CUGBP Elav-like family member 2, putative (PBANKA_1032700), Plasmodium berghei

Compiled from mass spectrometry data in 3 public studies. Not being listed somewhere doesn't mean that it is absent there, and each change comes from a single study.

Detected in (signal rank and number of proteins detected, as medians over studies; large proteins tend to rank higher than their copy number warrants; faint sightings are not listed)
  zygotes [rank 180 of 1200 (1 study)]
  schizonts [rank 310 of 1800 (1 study)]
  salivary gland (Anopheles gambiae with Plasmodium berghei) [rank 560 of 3000 (1 study)]

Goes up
  Plasmodium berghei infection vs uninfected [salivary glands of adult female Anopheles gambiae mosquitoes]: quantified only in P. berghei infected (n=3)